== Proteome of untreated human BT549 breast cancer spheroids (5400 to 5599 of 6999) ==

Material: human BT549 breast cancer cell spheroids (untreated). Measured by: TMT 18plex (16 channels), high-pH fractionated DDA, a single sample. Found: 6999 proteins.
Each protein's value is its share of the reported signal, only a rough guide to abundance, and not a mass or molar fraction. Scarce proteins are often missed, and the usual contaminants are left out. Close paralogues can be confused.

  PICK1 | 9.3 ppm
  GTPBP2 | 9.3 ppm
  GTPBP10 | 9.2 ppm
  FLRT3 | 9.2 ppm
  AGO1 | 9.2 ppm
  QTRT1 | 9.2 ppm
  GALNT6 | 9.2 ppm
  CLNS1A | 9.2 ppm
  DENND2B | 9.2 ppm
  MACROD1 | 9.2 ppm
  SNX29 | 9.2 ppm
  TMEM164 | 9.2 ppm
  TMCC3 | 9.2 ppm
  BLTP3A | 9.2 ppm
  FPGS | 9.2 ppm
  BRD9 | 9.2 ppm
  FOSL2 | 9.2 ppm
  ATG4B | 9.2 ppm
  MARK1 | 9.2 ppm
  PPP1R37 | 9.1 ppm
  TBC1D10A | 9.1 ppm
  FN3K | 9.1 ppm
  GRK6 | 9.1 ppm
  USP25 | 9.1 ppm
  CYB561A3 | 9.1 ppm
  HAUS2 | 9.1 ppm
  NID1 | 9.1 ppm
  ZNF280C | 9.1 ppm
  TAB1 | 9.1 ppm
  SERPINI1 | 9.1 ppm
  TRPT1 | 9.1 ppm
  TAF5L | 9.1 ppm
  NCOA7 | 9.1 ppm
  MTMR14 | 9.1 ppm
  RAD18 | 9 ppm
  TUSC1 | 9 ppm
  MASTL | 9 ppm
  RAB6D | 9 ppm
  GON7 | 9 ppm
  NUDT18 | 9 ppm
  SCML2 | 9 ppm
  AMZ2 | 9 ppm
  AKT1S1 | 8.9 ppm
  MX2 | 8.9 ppm
  PTCD2 | 8.9 ppm
  PHC3 | 8.9 ppm
  ARPP19 | 8.9 ppm
  ATP13A3 | 8.9 ppm
  CCDC59 | 8.9 ppm
  NHLRC3 | 8.9 ppm
  DEGS1 | 8.9 ppm
  VMA22 | 8.9 ppm
  POLR2D | 8.9 ppm
  TRIM24 | 8.9 ppm
  INPP4A | 8.9 ppm
  CDC34 | 8.8 ppm
  HINT2 | 8.8 ppm
  SLC35A2 | 8.8 ppm
  MIGA1 | 8.8 ppm
  MRPL14 | 8.8 ppm
  SMYD4 | 8.8 ppm
  MCUB | 8.8 ppm
  MMAA | 8.8 ppm
  PLD6 | 8.8 ppm
  KIF16B | 8.7 ppm
  DDX51 | 8.7 ppm
  ATE1 | 8.7 ppm
  SPAST | 8.7 ppm
  DHX40 | 8.7 ppm
  DHRS11 | 8.7 ppm
  KDM5A | 8.7 ppm
  RPAP2 | 8.7 ppm
  FAM210B | 8.7 ppm
  NUDCD2 | 8.7 ppm
  IRF6 | 8.7 ppm
  PRKD2 | 8.6 ppm
  SNAP91 | 8.6 ppm
  SFT2D2 | 8.6 ppm
  BUB1 | 8.6 ppm
  ARHGEF10L | 8.6 ppm
  RAPGEF2 | 8.6 ppm
  MBD4 | 8.6 ppm
  GNAO1 | 8.6 ppm
  USP36 | 8.6 ppm
  GTPBP3 | 8.6 ppm
  AFAP1L2 | 8.6 ppm
  USP6NL | 8.6 ppm
  GALNT10 | 8.6 ppm
  ZNHIT3 | 8.6 ppm
  SIRT5 | 8.5 ppm
  HDDC2 | 8.5 ppm
  MAP3K4 | 8.5 ppm
  PTOV1 | 8.5 ppm
  AP5B1 | 8.5 ppm
  MED7 | 8.5 ppm
  NDUFB1 | 8.5 ppm
  RPS6KA4 | 8.5 ppm
  FGFR1 | 8.5 ppm
  AP4B1 | 8.5 ppm
  UNK | 8.5 ppm
  SLC25A33 | 8.4 ppm
  CHLSN | 8.4 ppm
  TP53I11 | 8.4 ppm
  NFIB | 8.4 ppm
  TTC5 | 8.4 ppm
  NPEPL1 | 8.4 ppm
  MCEE | 8.4 ppm
  CAVIN2 | 8.4 ppm
  ALG9 | 8.4 ppm
  PLEKHM1 | 8.4 ppm
  ARLN | 8.4 ppm
  ING1 | 8.3 ppm
  MTMR3 | 8.3 ppm
  UBL3 | 8.3 ppm
  AP1AR | 8.3 ppm
  MAP3K20 | 8.3 ppm
  BTN3A1 | 8.3 ppm
  BLZF1 | 8.3 ppm
  FMNL3 | 8.3 ppm
  GORASP1 | 8.3 ppm
  FAIM | 8.2 ppm
  CYB5R4 | 8.2 ppm
  TASOR2 | 8.2 ppm
  RNASET2 | 8.2 ppm
  XXYLT1 | 8.2 ppm
  LIG4 | 8.2 ppm
  GON4L | 8.2 ppm
  GEMIN2 | 8.2 ppm
  C1orf43 | 8.2 ppm
  RBKS | 8.2 ppm
  CCDC127 | 8.2 ppm
  NTAN1 | 8.2 ppm
  STX18 | 8.2 ppm
  SPTBN4 | 8.2 ppm
  CMPK2 | 8.2 ppm
  IFT122 | 8.2 ppm
  IFT74 | 8.2 ppm
  GPN1 | 8.1 ppm
  KHDC4 | 8.1 ppm
  LRRC8C | 8.1 ppm
  CERCAM | 8.1 ppm
  ASPM | 8.1 ppm
  DIP2C | 8.1 ppm
  AIRIM | 8.1 ppm
  KDM8 | 8.1 ppm
  BMP1 | 8.1 ppm
  ALG10 | 8.1 ppm
  TSPAN14 | 8 ppm
  UBR3 | 8 ppm
  FHIP1B | 8 ppm
  OGDHL | 8 ppm
  RAB30 | 8 ppm
  ANKRD54 | 8 ppm
  HLA-DPB1 | 8 ppm
  NFRKB | 8 ppm
  TSC22D3 | 8 ppm
  DPYSL4 | 8 ppm
  ARNT | 8 ppm
  SACS | 7.9 ppm
  TAB2 | 7.9 ppm
  ATG12 | 7.9 ppm
  BLOC1S3 | 7.9 ppm
  MARK3 | 7.9 ppm
  PDK2 | 7.9 ppm
  EPHA3 | 7.9 ppm
  CLDN3 | 7.9 ppm
  PEX6 | 7.9 ppm
  ZSCAN16 | 7.9 ppm
  HAUS4 | 7.9 ppm
  DNM3 | 7.9 ppm
  RUBCN | 7.9 ppm
  EMSY | 7.9 ppm
  RRP36 | 7.9 ppm
  ITGB3 | 7.9 ppm
  MTMR6 | 7.9 ppm
  PIP5K1A | 7.9 ppm
  GABPB1 | 7.9 ppm
  MRPS12 | 7.9 ppm
  NSUN4 | 7.8 ppm
  BCAS3 | 7.8 ppm
  PUM2 | 7.8 ppm
  RECQL4 | 7.8 ppm
  MGST1 | 7.8 ppm
  DCP2 | 7.8 ppm
  RAP2A | 7.8 ppm
  RBL1 | 7.7 ppm
  TGFBR2 | 7.7 ppm
  RILPL1 | 7.7 ppm
  FHL3 | 7.7 ppm
  N4BP3 | 7.7 ppm
  CWF19L2 | 7.7 ppm
  SPIRE1 | 7.7 ppm
  ORMDL2 | 7.7 ppm
  SLC38A7 | 7.7 ppm
  MINDY3 | 7.7 ppm
  MED15 | 7.7 ppm
  URGCP | 7.7 ppm
  TAF6 | 7.7 ppm
  TXNDC16 | 7.7 ppm
  ZBTB33 | 7.7 ppm